# Protein abundance in gastrocnemius of sedentary male mice sampled at ZT4 (1 to 308 of 5246)

Gastrocnemius, the main calf muscle, was collected from young sedentary male mice at ZT4, during the light phase when mice rest. In mice it is a mixed but mostly fast-twitch muscle. It serves as the sedentary baseline for a voluntary wheel-running study.

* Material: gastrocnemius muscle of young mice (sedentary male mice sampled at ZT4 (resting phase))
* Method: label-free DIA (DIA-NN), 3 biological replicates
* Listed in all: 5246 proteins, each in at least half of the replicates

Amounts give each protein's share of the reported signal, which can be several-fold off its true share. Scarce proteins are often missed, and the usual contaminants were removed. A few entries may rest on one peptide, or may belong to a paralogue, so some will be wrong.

gene	accession	description	amount (%)	detected in
Acta1	P68134	Actin, alpha skeletal muscle	7.9	3/3
Myh4	Q5SX39	Myosin-4	3.9	3/3
Ckm	P07310	Creatine kinase M-type	3.7	3/3
Myl1	P05977	Myosin light chain 1/3, skeletal muscle isoform	3.7	3/3
Mylpf	F6ULR7	Myosin light chain, phosphorylatable, fast skeletal muscle	2.8	3/3
Aldoa	Q6NY00	Fructose-bisphosphate aldolase	2.3	3/3
Gapdhrt2	A0A1D5RLD8	Glyceraldehyde-3-phosphate dehydrogenase	2	3/3
Atp2a1	Q8R429	Sarcoplasmic/endoplasmic reticulum calcium ATPase 1	1.9	3/3
Tpm1	A0A2R2Y2P8	Tropomyosin 1 kappa	1.7	3/3
Eno3	P21550	Beta-enolase	1.7	3/3
Myh7	Q91Z83	Myosin-7	1.7	3/3
Pgam2	O70250	Phosphoglycerate mutase 2	1.3	3/3
Pkm	P52480	Pyruvate kinase PKM	1.2	3/3
Tnnt3	Q9QZ47	Troponin T, fast skeletal muscle	1.1	3/3
Tpm2	P58774	Tropomyosin beta chain	1.1	3/3
Actn3	O88990	Alpha-actinin-3	1.1	3/3
Ldha	P06151	L-lactate dehydrogenase A chain	1.1	3/3
Tnni2	P13412	Troponin I, fast skeletal muscle	1	3/3
Pygm	Q9WUB3	Glycogen phosphorylase, muscle form	1	3/3
Ak1	Q9R0Y5	Adenylate kinase isoenzyme 1	0.95	3/3
Casq1	O09165	Calsequestrin-1	0.95	3/3
Tpi1	P17751	Triosephosphate isomerase	0.83	3/3
Ca3	P16015	Carbonic anhydrase 3	0.77	3/3
Hbbt1	A8DUL0	Beta-globin	0.76	3/3
Pgm1	A2CEK3	Phosphoglucomutase 1	0.69	3/3
Pgk1	P09411	Phosphoglycerate kinase 1	0.68	3/3
Mybpc2	Q5XKE0	Myosin-binding protein C, fast-type	0.68	3/3
Q8BPF4	Q8BPF4	Globin domain-containing protein	0.67	3/3
Myh8	P13542	Myosin-8	0.67	3/3
Mb	P04247	Myoglobin	0.66	3/3
Myh2	G3UW82	Myosin-2	0.64	3/3
Alb	P07724	Albumin	0.61	3/3
Slc25a4	P48962	ADP/ATP translocase 1	0.6	3/3
Tnnc2	P20801	Troponin C, skeletal muscle	0.58	3/3
Ldb3	E9PYJ9	LIM domain binding 3	0.48	3/3
Atp5f1b	P56480	ATP synthase F(1) complex catalytic subunit beta, mitochondrial	0.47	3/3
Atp5f1a	D3Z6F5	ATP synthase subunit alpha	0.46	3/3
Mdh2	P08249	Malate dehydrogenase, mitochondrial	0.46	3/3
Gapdh	S4R1W8	glyceraldehyde-3-phosphate dehydrogenase (phosphorylating)	0.42	3/3
Cycs	P62897	Cytochrome c, somatic	0.42	3/3
Neb	A0A571BF58	Nebulin	0.41	3/3
Eno2	P17183	Gamma-enolase	0.34	3/3
Pfkm	P47857	ATP-dependent 6-phosphofructokinase, muscle type	0.33	3/3
Myom2	Q14BI5	Myomesin 2	0.33	3/3
H2bc21	Q64524	Histone H2B type 2-E	0.33	3/3
Myh1	Q5SX40	Myosin-1	0.32	3/3
Ttn	A0A5K1VVQ9	Titin	0.32	3/3
Myom1	Q62234	Myomesin-1	0.31	3/3
Mtco2	P00405	Cytochrome c oxidase subunit 2	0.3	3/3
Gpi	P06745	Glucose-6-phosphate isomerase	0.3	3/3
Q61667	Q61667	Histone H4	0.29	3/3
Eef1a2	P62631	Elongation factor 1-alpha 2	0.28	3/3
H2ax	P27661	Histone H2AX	0.28	3/3
Pvalb	P32848	Parvalbumin alpha	0.28	3/3
H2ac20/Hist2h2aa1	Q64523	Histone H2A type 2-C	0.27	3/3
Atp2a3	Q64518	Sarcoplasmic/endoplasmic reticulum calcium ATPase 3	0.26	3/3
Ckmt2	Q6P8J7	Creatine kinase S-type, mitochondrial	0.26	3/3
Hspa8	Q3TQ13	Heat shock cognate 71 kDa protein	0.23	3/3
Cs	Q9CZU6	Citrate synthase, mitochondrial	0.23	3/3
Srl	Q7TQ48	Sarcalumenin	0.23	3/3
Vdac1	Q60932	Non-selective voltage-gated ion channel VDAC1	0.22	3/3
Aco2	Q99KI0	Aconitate hydratase, mitochondrial	0.22	3/3
Ryr1	E9PZQ0	Ryanodine receptor 1	0.21	3/3
Mdh1	P14152	Malate dehydrogenase, cytoplasmic	0.21	3/3
Rtn2	Q6IM74	Reticulon	0.2	3/3
Myh3	P13541	Myosin-3	0.19	3/3
Park7	Q99LX0	Parkinson disease protein 7 homolog	0.18	3/3
Pdlim5	Q8CI51	PDZ and LIM domain protein 5	0.18	3/3
Myoz1	Q9JK37	Myozenin-1	0.18	3/3
Gapdhrt	S4R1W1	Glyceraldehyde-3-phosphate dehydrogenase	0.18	3/3
Actc1	Q3UIJ3	ACTC protein	0.18	3/3
Actn2	Q8K3Q4	F-actin cross-linking protein	0.18	3/3
H4c1	P62806	Histone H4	0.17	3/3
Ndufa4	Q62425	Cytochrome c oxidase subunit NDUFA4	0.17	3/3
Gpd1	E0CXN5	Glycerol-3-phosphate dehydrogenase [NAD(+)]	0.17	3/3
Pdlim7	Q3TJD7	PDZ and LIM domain protein 7	0.15	3/3
Yars1	F6VXZ2	Tyrosyl-tRNA synthetase 1	0.15	3/3
Nme1	P15532	Nucleoside diphosphate kinase A	0.15	3/3
Nme1nme2	E9PZF0	Nucleoside diphosphate kinase	0.14	3/3
Atp5po	A0A338P776	Oligomycin sensitivity conferral protein	0.14	3/3
Uqcrh	P99028	Cytochrome b-c1 complex subunit 6, mitochondrial	0.14	3/3
Vcp	Q01853	Transitional endoplasmic reticulum ATPase	0.14	3/3
Cox7a1	P56392	Cytochrome c oxidase subunit 7A1, mitochondrial	0.14	3/3
H3-5/H3-3a	P02301	Histone H3.3C	0.14	3/3
Cox6b1	P56391	Cytochrome c oxidase subunit 6B1	0.14	3/3
Ywhae	P62259	14-3-3 protein epsilon	0.13	3/3
Myl3	P09542	Myosin light chain 3	0.13	3/3
Idh3a	Q9D6R2	Isocitrate dehydrogenase [NAD] subunit alpha, mitochondrial	0.13	3/3
Des	P31001	Desmin	0.12	3/3
Lgals1	P16045	Galectin-1	0.12	3/3
Sod1	P08228	Superoxide dismutase [Cu-Zn]	0.12	3/3
Slc25a3	Q8VEM8	Solute carrier family 25 member 3	0.12	3/3
Fabp3	P11404	Fatty acid-binding protein, heart	0.12	3/3
Ampd1	Q3V1D3	AMP deaminase 1	0.12	3/3
Mtatp8	P03930	ATP synthase F(0) complex subunit 8	0.12	3/3
Cox5a	P12787	Cytochrome c oxidase subunit 5A, mitochondrial	0.12	3/3
Cox4i1	P19783	Cytochrome c oxidase subunit 4 isoform 1, mitochondrial	0.12	3/3
Atp5pd	Q9DCX2	ATP synthase peripheral stalk subunit d, mitochondrial	0.11	3/3
Uqcrc1	Q9CZ13	Cytochrome b-c1 complex subunit 1, mitochondrial	0.11	3/3
Gstm2	P15626	Glutathione S-transferase Mu 2	0.11	3/3
Nefm	A0A0R4J036	Neurofilament medium polypeptide	0.1	3/3
Dlat	Q8BMF4	Dihydrolipoyllysine-residue acetyltransferase component of pyruvate dehydrogenase complex, mitochondrial	0.1	3/3
Uqcrc2	Q9DB77	Cytochrome b-c1 complex subunit 2, mitochondrial	0.096	3/3
Uqcr10	Q8R1I1	Cytochrome b-c1 complex subunit 9	0.095	3/3
Cox6c	Q9CPQ1	Cytochrome c oxidase subunit 6C	0.094	3/3
Pebp1	P70296	Phosphatidylethanolamine-binding protein 1	0.093	3/3
Prdx4	O08807	Peroxiredoxin-4	0.093	3/3
Actb	Q3TIJ9	Actin, cytoplasmic 1	0.092	3/3
Eno1	P17182	Alpha-enolase	0.092	3/3
Hspa5	P20029	Endoplasmic reticulum chaperone BiP	0.09	3/3
Gstp1	P19157	Glutathione S-transferase P 1	0.089	3/3
Gstm5	P48774	Glutathione S-transferase Mu 5	0.089	3/3
Dbi	Q4VWZ5	Acyl-CoA-binding protein	0.087	3/3
Got2	P05202	Aspartate aminotransferase, mitochondrial	0.086	3/3
Cryab	P23927	Alpha-crystallin B chain	0.085	3/3
Agl	F8VPN4	Glycogen debranching enzyme	0.085	3/3
Vim	P20152	Vimentin	0.084	3/3
H2bc9/H2bc4/H2bc7/…	Q64478	Histone H2B type 1-H	0.084	2/3
Prdx1	P35700	Peroxiredoxin-1	0.082	3/3
Etfa	Q99LC5	Electron transfer flavoprotein subunit alpha, mitochondrial	0.082	3/3
Klhl41	A2AUC9	Kelch-like protein 41	0.081	3/3
Akr1b1	P45376	Aldo-keto reductase family 1 member B1	0.08	3/3
Apobec2	Q9WV35	C->U-editing enzyme APOBEC-2	0.079	3/3
Atp5mf	P56135	ATP synthase F(0) complex subunit f, mitochondrial	0.078	3/3
Idh3g	P70404	Isocitrate dehydrogenase [NAD] subunit gamma 1, mitochondrial	0.077	3/3
Atp5pb	Q9CQQ7	ATP synthase peripheral stalk subunit b, mitochondrial	0.077	3/3
Ugp2	Q91ZJ5	UTP--glucose-1-phosphate uridylyltransferase	0.076	3/3
Pdhb	Q9D051	Pyruvate dehydrogenase E1 component subunit beta, mitochondrial	0.076	3/3
Fh	P97807	Fumarate hydratase, mitochondrial	0.076	3/3
Anxa6	F8WIT2	Annexin	0.075	3/3
Ywhag	P61982	14-3-3 protein gamma	0.075	3/3
Ndufa8	Q9DCJ5	NADH dehydrogenase [ubiquinone] 1 alpha subcomplex subunit 8	0.073	3/3
Slc12a2	P55012	Solute carrier family 12 member 2	0.073	3/3
Uqcrfs1	Q9CR68	Cytochrome b-c1 complex subunit Rieske, mitochondrial	0.073	3/3
Pdha1	P35486	Pyruvate dehydrogenase E1 component subunit alpha, somatic form, mitochondrial	0.073	3/3
Cox5b	P19536	Cytochrome c oxidase subunit 5B, mitochondrial	0.071	3/3
Ldhb	P16125	L-lactate dehydrogenase B chain	0.07	3/3
Tubb6	Q922F4	Tubulin beta-6 chain	0.07	3/3
Dld	O08749	Dihydrolipoyl dehydrogenase, mitochondrial	0.069	3/3
Tubb4a	Q9D6F9	Tubulin beta-4A chain	0.069	3/3
Cyc1	Q9D0M3	Cytochrome c1, heme protein, mitochondrial	0.067	3/3
Vdac3	Q5EBQ0	Non-selective voltage-gated ion channel VDAC3	0.067	3/3
Atp5pf	P97450	ATP synthase peripheral stalk subunit F6, mitochondrial	0.067	3/3
Etfb	Q9DCW4	Electron transfer flavoprotein subunit beta	0.067	3/3
Obscn	A2AAJ9	Obscurin	0.067	3/3
Atp5f1e	P56382	ATP synthase F(1) complex subunit epsilon, mitochondrial	0.066	3/3
Hspb6	Q5EBG6	Heat shock protein beta-6	0.066	3/3
Fhl1	A2AEX8	Four and a half LIM domains protein 1	0.066	3/3
Adss1	P28650	Adenylosuccinate synthetase isozyme 1	0.066	3/3
Slc25a11	Q9CR62	Mitochondrial 2-oxoglutarate/malate carrier protein	0.065	3/3
Ywhah	P68510	14-3-3 protein eta	0.063	3/3
Blmh	Q8R016	Bleomycin hydrolase	0.063	3/3
Atp5f1d	Q9D3D9	ATP synthase F(1) complex subunit delta, mitochondrial	0.063	3/3
Atp5me	Q06185	ATP synthase F(0) complex subunit e, mitochondrial	0.063	3/3
Ppia	P17742	Peptidyl-prolyl cis-trans isomerase A	0.061	3/3
Mybpc1	Q6P6L5	Myosin-binding protein C, slow-type	0.061	3/3
Tuba8	Q9JJZ2	Tubulin alpha-8 chain	0.061	3/3
Hsp90ab1	P11499	Heat shock protein HSP 90-beta	0.06	3/3
Ndufs7	Q9DC70	NADH dehydrogenase [ubiquinone] iron-sulfur protein 7, mitochondrial	0.06	3/3
Sptan1	P16546	Spectrin alpha chain, non-erythrocytic 1	0.06	3/3
Tuba4a	P68368	Tubulin alpha-4A chain	0.059	3/3
Mybph	P70402	Myosin-binding protein H	0.059	3/3
Mpz	A0A5F8MPM4	Myelin protein P0	0.059	3/3
Sgca	P82350	Alpha-sarcoglycan	0.057	3/3
Acad8	Q9D7B6	Isobutyryl-CoA dehydrogenase, mitochondrial	0.057	3/3
Slc25a12	Q8BH59	Electrogenic aspartate/glutamate antiporter SLC25A12, mitochondrial	0.056	3/3
Rtn4	Q99P72	Reticulon-4	0.056	3/3
Idh2	P54071	Isocitrate dehydrogenase [NADP], mitochondrial	0.056	3/3
Smyd1	P97443	Histone-lysine N-methyltransferase Smyd1	0.056	3/3
Cfl2	P45591	Cofilin-2	0.055	3/3
Capza2	P47754	F-actin-capping protein subunit alpha-2	0.055	3/3
Tmem38a	Q3TMP8	Trimeric intracellular cation channel type A	0.055	3/3
Ndufa13	Q9ERS2	NADH dehydrogenase [ubiquinone] 1 alpha subcomplex subunit 13	0.054	3/3
Vdac2	G3UX26	Non-selective voltage-gated ion channel VDAC2	0.053	3/3
Mif	P34884	Macrophage migration inhibitory factor	0.053	3/3
Plec	Q9QXS1	Plectin	0.053	3/3
Nipsnap2	Q3TD78	NIPSNAP domain-containing protein	0.053	3/3
Uqcrb	Q9D855	Cytochrome b-c1 complex subunit 7	0.053	3/3
Ndrg2	Q9QYG0	Protein NDRG2	0.053	3/3
Suclg1	Q9WUM5	Succinate--CoA ligase [ADP/GDP-forming] subunit alpha, mitochondrial	0.053	3/3
Myl2	P51667	Myosin regulatory light chain 2, ventricular/cardiac muscle isoform	0.052	3/3
Gstm1	P10649	Glutathione S-transferase Mu 1	0.052	3/3
Myot	Q9JIF9	Myotilin	0.052	3/3
Cox6a2	P43023	Cytochrome c oxidase subunit 6A2, mitochondrial	0.052	3/3
Myoz3	Q8R4E4	Myozenin-3	0.052	3/3
Asph	Q9CR06	Aspartate-beta-hydroxylase	0.052	3/3
Dlst	Q9D2G2	Dihydrolipoyllysine-residue succinyltransferase component of 2-oxoglutarate dehydrogenase complex, mitochondrial	0.052	3/3
Hint1	P70349	Adenosine 5'-monophosphoramidase HINT1	0.051	3/3
F3	A0A0G2JGS5	Coagulation factor III	0.051	3/3
Gamt	O35969	Guanidinoacetate N-methyltransferase	0.05	3/3
Sucla2	Q9Z2I9	Succinate--CoA ligase [ADP-forming] subunit beta, mitochondrial	0.05	3/3
Atp5f1c	A2AKU9	ATP synthase subunit gamma	0.05	3/3
Acadl	A0A0R4J083	Long-chain specific acyl-CoA dehydrogenase, mitochondrial	0.049	3/3
Fkbp1a	P26883	Peptidyl-prolyl cis-trans isomerase FKBP1A	0.049	3/3
Atp5mj	P56379	ATP synthase F(0) complex subunit j, mitochondrial	0.049	3/3
Serpinb6	Q60854	Serpin B6	0.049	3/3
Bin1	O08539	Myc box-dependent-interacting protein 1	0.047	3/3
Idh3b	Q91VA7	Isocitrate dehydrogenase [NAD] subunit, mitochondrial	0.047	3/3
Sdha	Q8K2B3	Succinate dehydrogenase [ubiquinone] flavoprotein subunit, mitochondrial	0.047	3/3
Fabp4	P04117	Fatty acid-binding protein, adipocyte	0.046	3/3
Eef2	P58252	Elongation factor 2	0.046	3/3
Ndufa6	Q9CQZ5	NADH dehydrogenase [ubiquinone] 1 alpha subcomplex subunit 6	0.046	3/3
Atp5mg	Q9CPQ8	ATP synthase F(0) complex subunit g, mitochondrial	0.046	3/3
Sar1a	Q99JZ4	small monomeric GTPase	0.045	3/3
Acaa2	Q8BWT1	3-ketoacyl-CoA thiolase, mitochondrial	0.045	3/3
Prdx2	Q61171	Peroxiredoxin-2	0.045	3/3
Hrc	G5E8J6	Histidine rich calcium binding protein	0.044	3/3
Hadhb	Q99JY0	Trifunctional enzyme subunit beta, mitochondrial	0.044	3/3
Serpina1d	Q00897	Alpha-1-antitrypsin 1-4	0.044	3/3
Ndufs3	Q9DCT2	NADH dehydrogenase [ubiquinone] iron-sulfur protein 3, mitochondrial	0.043	3/3
Hspb1	P14602	Heat shock protein beta-1	0.043	3/3
Uqcrq	Q9CQ69	Cytochrome b-c1 complex subunit 8	0.042	3/3
Hadh	Q61425	Hydroxyacyl-coenzyme A dehydrogenase, mitochondrial	0.042	3/3
Hadha	Q8BMS1	Trifunctional enzyme subunit alpha, mitochondrial	0.042	3/3
Eif5a	P63242	Eukaryotic translation initiation factor 5A-1	0.042	3/3
Ogdh	Q60597	2-oxoglutarate dehydrogenase complex component E1	0.042	3/3
Ndufv1	Q91YT0	NADH dehydrogenase [ubiquinone] flavoprotein 1, mitochondrial	0.042	3/3
H2bc22	Q8C622	Core Histone H2A/H2B/H3 domain-containing protein	0.041	3/3
Gys1	Q9Z1E4	Glycogen [starch] synthase, muscle	0.041	3/3
Samm50	Q8BGH2	Sorting and assembly machinery component 50 homolog	0.041	3/3
Calm1/Calm2/Calm3	P0DP26	Calmodulin-1	0.041	3/3
Sdhb	Q9CQA3	Succinate dehydrogenase [ubiquinone] iron-sulfur subunit, mitochondrial	0.041	3/3
Naca	P70670	Nascent polypeptide-associated complex subunit alpha, muscle-specific form	0.04	3/3
Serpina1e	Q00898	Alpha-1-antitrypsin 1-5	0.04	3/3
Prdx5	P99029	Peroxiredoxin-5, mitochondrial	0.04	3/3
Cisd1	Q91WS0	CDGSH iron-sulfur domain-containing protein 1	0.04	3/3
Tmod1	P49813	Tropomodulin-1	0.04	3/3
Capzb	P47757	F-actin-capping protein subunit beta	0.04	3/3
Ndufab1	Q9CR21	Acyl carrier protein, mitochondrial	0.039	3/3
Ndufs1	Q91VD9	NADH-ubiquinone oxidoreductase 75 kDa subunit, mitochondrial	0.038	3/3
Ndufa10	Q99LC3	NADH dehydrogenase [ubiquinone] 1 alpha subcomplex subunit 10, mitochondrial	0.038	3/3
Pdlim3	O70209	PDZ and LIM domain protein 3	0.037	3/3
Tmod4	Q9JLH8	Tropomodulin-4	0.037	3/3
Flnc	Q8VHX6	Filamin-C	0.037	3/3
Acsl1	P41216	Long-chain-fatty-acid--CoA ligase 1	0.036	3/3
Sod2	P09671	Superoxide dismutase [Mn], mitochondrial	0.036	3/3
Mpc2	Q9D023	Mitochondrial pyruvate carrier 2	0.036	3/3
Anxa2	P07356	Annexin A2	0.035	3/3
Atp5mk	Q78IK2	ATP synthase F(0) complex subunit k, mitochondrial	0.035	3/3
H1-4	P43274	Histone H1.4	0.035	3/3
Ndufb4	Q9CQC7	NADH dehydrogenase [ubiquinone] 1 beta subcomplex subunit 4	0.035	3/3
Synpo2	Q91YE8	Synaptopodin-2	0.034	3/3
Ndufv2	Q9D6J6	NADH dehydrogenase [ubiquinone] flavoprotein 2, mitochondrial	0.034	3/3
Ndufs5	Q99LY9	NADH dehydrogenase [ubiquinone] iron-sulfur protein 5	0.034	3/3
Eci1	P42125	Enoyl-CoA delta isomerase 1, mitochondrial	0.034	3/3
Macrod1	Q922B1	ADP-ribose glycohydrolase MACROD1	0.033	3/3
Ndufa9	Q9DC69	NADH dehydrogenase [ubiquinone] 1 alpha subcomplex subunit 9, mitochondrial	0.033	3/3
Cox7a2	P48771	Cytochrome c oxidase subunit 7A2, mitochondrial	0.033	3/3
Dcn	P28654	Decorin	0.032	3/3
Acot13	Q9CQR4	Acyl-coenzyme A thioesterase 13	0.032	3/3
Clip1	F8WIA1	CAP-GLY domain containing linker protein 1	0.032	3/3
Trim72	Q1XH17	Tripartite motif-containing protein 72	0.032	3/3
Ndufb10	Q9DCS9	NADH dehydrogenase [ubiquinone] 1 beta subcomplex subunit 10	0.032	3/3
Tln2	A0A1L1SQ51	Talin 2	0.032	3/3
Tcap	O70548	Telethonin	0.032	3/3
Tubb5	P99024	Tubulin beta-5 chain	0.031	3/3
Tf	Q921I1	Serotransferrin	0.031	3/3
Impdh2	P24547	Inosine-5'-monophosphate dehydrogenase 2	0.03	3/3
Ndufb9	Q9CQJ8	NADH dehydrogenase [ubiquinone] 1 beta subcomplex subunit 9	0.03	3/3
Acat1	Q8QZT1	Acetyl-CoA acetyltransferase, mitochondrial	0.029	3/3
Ndufa12	Q7TMF3	NADH dehydrogenase [ubiquinone] 1 alpha subcomplex subunit 12	0.029	3/3
Txn	P10639	Thioredoxin	0.029	3/3
Dync1h1	Q9JHU4	Cytoplasmic dynein 1 heavy chain 1	0.029	3/3
Mpi	Q924M7	Mannose-6-phosphate isomerase	0.029	3/3
Cox7b	P56393	Cytochrome c oxidase subunit 7B, mitochondrial	0.028	3/3
Ndufs2	Q91WD5	NADH dehydrogenase [ubiquinone] iron-sulfur protein 2, mitochondrial	0.028	3/3
Akr1b10	Q8BIV6	aldose reductase	0.028	3/3
Ube2n	P61089	Ubiquitin-conjugating enzyme E2 N	0.028	3/3
Acadvl	P50544	Very long-chain specific acyl-CoA dehydrogenase, mitochondrial	0.028	3/3
Gpd2	Q64521	Glycerol-3-phosphate dehydrogenase, mitochondrial	0.027	3/3
Prdx3	P20108	Thioredoxin-dependent peroxide reductase, mitochondrial	0.027	3/3
Col6a3	E9PWQ3	Collagen alpha-3(VI) chain	0.027	3/3
Uba1	Q02053	Ubiquitin-like modifier-activating enzyme 1	0.027	3/3
Sdhc	Q9CZB0	Succinate dehydrogenase cytochrome b560 subunit, mitochondrial	0.027	3/3
Rplp1	P47955	Large ribosomal subunit protein P1	0.027	3/3
St13	Q99L47	Hsc70-interacting protein	0.027	3/3
Immt	Q8CAQ8	MICOS complex subunit Mic60	0.027	3/3
Gyg1	K3W4S6	Glycogenin-1	0.027	3/3
Phka1	P18826	Phosphorylase b kinase regulatory subunit alpha, skeletal muscle isoform	0.026	3/3
Eif4a1	P60843	Eukaryotic initiation factor 4A-I	0.026	3/3
Coq9	Q8K1Z0	Ubiquinone biosynthesis protein COQ9, mitochondrial	0.026	3/3
Taco1	Q8K0Z7	Translational activator of cytochrome c oxidase 1	0.026	3/3
Hspd1	P63038	60 kDa heat shock protein, mitochondrial	0.026	3/3
Ndufs6	P52503	NADH dehydrogenase [ubiquinone] iron-sulfur protein 6, mitochondrial	0.026	3/3
Trim54	Q9ERP3	Tripartite motif-containing protein 54	0.025	3/3
Got1	P05201	Aspartate aminotransferase, cytoplasmic	0.025	3/3
Cox7c	P17665	Cytochrome c oxidase subunit 7C, mitochondrial	0.025	3/3
Mbp	A0A411P8U6	Myelin basic protein	0.025	3/3
Hspe1	Q64433	10 kDa heat shock protein, mitochondrial	0.025	3/3
Tufm	Q8BFR5	Elongation factor Tu, mitochondrial	0.025	3/3
Vapb	Q9QY76	Vesicle-associated membrane protein-associated protein B	0.024	3/3
Gatd3	Q9D172	Glutamine amidotransferase-like class 1 domain-containing protein 3, mitochondrial	0.024	3/3
Actn1	A1BN54	F-actin cross-linking protein	0.024	3/3
Atp1a2	Q6PIE5	Sodium/potassium-transporting ATPase subunit alpha-2	0.024	3/3
Afg2a	Q3UMC0	ATPase family gene 2 protein homolog A	0.024	3/3
Cpt1b	Q924X2	Carnitine O-palmitoyltransferase 1, muscle isoform	0.024	3/3
Tpt1	P63028	Translationally-controlled tumor protein	0.024	3/3
Ndufa2	Q9CQ75	NADH dehydrogenase [ubiquinone] 1 alpha subcomplex subunit 2	0.023	3/3
Dars1	Q922B2	Aspartate--tRNA ligase, cytoplasmic	0.023	3/3
Ahnak	E9Q616	AHNAK nucleoprotein	0.023	3/3
Cacna2d1	O08532	Voltage-dependent calcium channel subunit alpha-2/delta-1	0.023	3/3
Hspa9	P38647	Stress-70 protein, mitochondrial	0.022	3/3
Arhgdia	Q99PT1	Rho GDP-dissociation inhibitor 1	0.022	3/3
Ppp2r1a	Q76MZ3	Serine/threonine-protein phosphatase 2A 65 kDa regulatory subunit A alpha isoform	0.022	3/3
Ndufa5	Q9CPP6	NADH dehydrogenase [ubiquinone] 1 alpha subcomplex subunit 5	0.022	3/3
Rab10	P61027	Ras-related protein Rab-10	0.022	3/3
Mapk12	O08911	Mitogen-activated protein kinase 12	0.022	3/3
Ndufb8	Q9D6J5	NADH dehydrogenase [ubiquinone] 1 beta subcomplex subunit 8, mitochondrial	0.022	3/3

Contractile proteins such as skeletal actin, Myh4 and fast troponins dominate, together with creatine kinase and glycolytic enzymes. Haemoglobin and albumin come from blood within the muscle.